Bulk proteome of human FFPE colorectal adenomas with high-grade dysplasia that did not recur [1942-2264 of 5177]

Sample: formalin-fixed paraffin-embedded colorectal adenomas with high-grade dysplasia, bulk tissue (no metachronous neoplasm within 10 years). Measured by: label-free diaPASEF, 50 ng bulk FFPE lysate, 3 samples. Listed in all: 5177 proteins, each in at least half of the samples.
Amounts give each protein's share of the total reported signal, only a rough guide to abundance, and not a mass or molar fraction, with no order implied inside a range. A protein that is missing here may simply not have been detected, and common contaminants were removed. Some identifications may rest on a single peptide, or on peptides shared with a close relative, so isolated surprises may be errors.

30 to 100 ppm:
symbol	protein_id
A0A096LPI6	A0A096LPI6
AAAS	Q9NRG9
AARS2	Q5JTZ9
ABRACL	Q9P1F3
ACE	P12821
ACSS2	Q9NR19
ACTG1	K7EM38
ACTN2	P35609
ACY1	C9JYZ0
ADNP	Q9H2P0
ADPRS	Q9NX46
ADRM1	Q16186
AGK	Q53H12
AGPAT5	Q9NUQ2
AIP	O00170
ALDH4A1	P30038
ALG1	Q9BT22
AMACR	Q9UHK6
AMPD2	Q01433
AP1S1	P61966
APEH	C9JIF9
APOH	P02749
APOO	Q9BUR5
AQR	O60306
ARHGAP18	Q8N392
ARMC10	Q8N2F6
ASCC3	Q8N3C0
ATP13A1	Q9HD20
ATP2A3	Q93084
ATP6V1H	Q9UI12
ATP8B1	O43520
B3GNT3	Q9Y2A9
B4E1Z4	B4E1Z4
BAZ1B	Q9UIG0
BCL2L13	Q9BXK5
BDH2	Q9BUT1
BLVRA	P53004
BRD4	O60885
BYSL	Q13895
C1QB	P02746
CAPRIN1	Q14444
CARS1	P49589
CARS2	Q9HA77
CASP6	P55212
CAV1	Q03135
CAVIN1	Q6NZI2
CCDC9	Q9Y3X0
CCS	O14618
CD63	F8VV56
CENPF	P49454
CHMP1A	Q9HD42
CHMP1B	Q7LBR1
CHTF18	Q8WVB6
CLMN	Q96JQ2
CLNS1A	P54105
CLPP	Q16740
CLUH	O75153
CLYBL	Q8N0X4
CNOT4	O95628
COA6	Q5JTJ3
COPS2	P61201
CRYM	Q14894
CSDE1	O75534
CSK	P41240
CSNK2B	P67870
CSTF2T	Q9H0L4
CSTF3	Q12996
CTPS1	P17812
CUTA	O60888
CYC1	P08574
CYRIB	Q9NUQ9
CYSTM1	Q9H1C7
DARS2	Q6PI48
DCPS	Q96C86
DDX47	Q9H0S4
DERA	Q9Y315
DHRS1	Q96LJ7
DIAPH2	O60879
DIS3	Q9Y2L1
DLC1	Q96QB1
DNAJA3	Q96EY1
DNAJC19	Q96DA6
DNAJC8	O75937
DNMT1	P26358
DPP7	Q9UHL4
DRAP1	Q14919
DUSP23	Q9BVJ7
DYNC1LI2	O43237
EHD1	A0A024R571
EIF1AY	O14602
EIF2B5	Q13144
EIF4G2	P78344
EIF5B	A0A087WUT6
EMC8	O43402
EMD	P50402
EPHB3	P54753
ERBB2	P04626
ERG28	Q9UKR5
ESRP1	Q6NXG1
ESYT2	A0FGR8
F8A1	P23610
FABP3	P05413
FAF1	Q9UNN5
FAF2	Q96CS3
FAH	P16930
FAM83H	Q6ZRV2
FAM98B	Q52LJ0
FERMT3	Q86UX7
FTL	P02792
FUNDC2	Q9BWH2
GAA	P10253
GALK1	P51570
GALNT1	Q10472
GCC1	Q96CN9
GDA	Q9Y2T3
GLRX	P35754
GLUL	P15104
GLYR1	Q49A26
GOLGB1	Q14789
GOLM2	Q6P4E1
GSDMD	G3V1A6
GSK3B	P49841
GTF3C1	Q12789
GUSB	P08236
HEATR1	Q9H583
HINT2	Q9BX68
HIP1R	O75146
HM13	Q8TCT9
HMGCL	P35914
IBA57	Q5T440
IDE	P14735
IDH3B	O43837
IFI16	Q16666
IGKV2-28	A0A075B6P5
ILK	Q13418
IMPA2	O14732
INF2	Q27J81
INTS3	Q68E01
IRGQ	Q8WZA9
ISOC1	Q96CN7
IST1	P53990
ITGA1	P56199
ITIH2	P19823
KIF2A	O00139
KNTC1	P50748
LAMA5	O15230
LAMC1	P11047
LARP1	Q6PKG0
LARP7	Q4G0J3
LCMT1	Q9UIC8
LEMD2	Q8NC56
LPCAT3	Q6P1A2
LSM14A	Q8ND56
LUC7L2	F8WEU3
MAVS	Q7Z434
MBOAT7	Q96N66
MCAM	P43121
MCCC1	Q96RQ3
MCCC2	Q9HCC0
MCM4	P33991
MCM6	Q14566
ME1	P48163
MFSD10	Q14728
MMP14	P50281
MOB1A	Q9H8S9
MPO	P05164
MRPL13	Q9BYD1
MRPL2	Q5T653
MRPS10	P82664
MRPS16	Q9Y3D3
MRPS2	Q9Y399
MRPS28	E5RFH3
MTHFD1L	Q6UB35
MTM1	Q13496
MUC13	Q9H3R2
MUC5AC	P98088
MYO6	Q9UM54
MYO7B	Q6PIF6
NAA15	Q9BXJ9
NACA2	Q9H009
NAE1	Q13564
NAP1L1	H0YIV4
NARS2	Q96I59
NCBP2	P52298
NDUFA4	O00483
NDUFA6	P56556
NDUFAF3	Q9BU61
NDUFB3	O43676
NDUFB5	O43674
NDUFB8	O95169
NEBL	O76041
NENF	Q9UMX5
NEU1	Q99519
NHSL3	Q9P206
NME3	H3BPR2
NUBP1	P53384
NUP88	J3KMX1
NUP98	P52948
ORMDL3	Q8N138
PADI2	Q9Y2J8
PAFAH1B1	P43034
PAXX	Q9BUH6
PDCD11	Q14690
PDCD5	O14737
PDE12	Q6L8Q7
PDIA5	Q14554
PDLIM7	Q9NR12
PFAS	O15067
PGM5	Q15124
PHF3	Q92576
PITPNB	P48739
PIWIL3	Q7Z3Z3
PLAA	Q9Y263
PLS3	P13797
PNN	Q9H307
PNPO	Q9NVS9
PPAT	Q06203
PPIL1	Q9Y3C6
PPME1	Q9Y570
PRKAG1	P54619
PRP4K	Q13523
PRPF4	O43172
PRPSAP2	O60256
PRRC2C	Q9Y520
PSMB3	P49720
PSMD14	O00487
PSMD4	Q5VWC4
PTGR1	Q14914
PTPN6	P29350
PTPRC	P08575
PTPRF	P10586
PYCR2	A0A087WZR9
PYGL	P06737
RAB3GAP2	Q9H2M9
RAB4A	P20338
RABGGTA	Q92696
RAD50	Q92878
RANBP2	P49792
RASL12	Q9NYN1
RBM10	P98175
RDH14	Q9HBH5
REEP6	Q96HR9
RPA1	P27694
RPA2	P15927
RPLP1	P05386
RPRD1B	Q9NQG5
RREB1	Q92766
RTN1	Q16799
SAE1	Q9UBE0
SCCPDH	Q8NBX0
SEPTIN8	Q92599
SERPINB9	P50453
SF1	Q15637
SF3B4	Q15427
SH3GL1	Q99961
SLC17A5	Q9NRA2
SLC25A11	Q02978
SLC35A4	L0R6Q1
SLC35B2	Q8TB61
SLC3A2	P08195
SLK	Q9H2G2
SMAD3	P84022
SMARCC1	Q92922
SMARCE1	B4DGM3
SMC3	Q9UQE7
SMTN	P53814
SNTB2	Q13425
SNW1	Q13573
SNX27	Q96L92
SNX3	O60493
SPRYD4	Q8WW59
SQSTM1	Q13501
SRPRB	Q9Y5M8
STXBP2	Q15833
STXBP3	O00186
STYK1	Q6J9G0
SUPT5H	O00267
SZT2	Q5T011
TAP1	Q03518
TAX1BP3	O14907
TCOF1	Q13428
TICAM2	Q86XR7
TIMELESS	Q9UNS1
TJP1	Q07157
TLN2	Q9Y4G6
TLR2	O60603
TM9SF2	Q99805
TMED1	Q13445
TMEM126A	Q9H061
TMEM160	Q9NX00
TMEM167A	Q8TBQ9
TMX2	Q9Y320
TNRC6C	A0A1B0GU24
TNXB	A0A140TA41
TOMM20	Q15388
TPP2	P29144
TPRKB	Q9Y3C4
TRIP6	Q15654
TSNAX	Q99598
TTR	P02766
UAP1	Q16222
UBA6	A0AVT1
UBE3A	Q05086
UBR4	Q5T4S7
UBXN1	Q04323
UFD1	Q92890
USH1C	Q9Y6N9
UTP20	O75691
UTP3	Q9NQZ2
VAPA	Q9P0L0
VCAN	P13611
VILL	O15195
VPS29	Q9UBQ0
VPS4A	Q9UN37
WASL	O00401
WDFY1	Q8IWB7
XPO1	O14980
YIPF3	Q9GZM5
YLPM1	P49750
YTHDF2	Q9Y5A9
ZC3H15	Q8WU90
ZNF326	Q5BKZ1
ZW10	O43264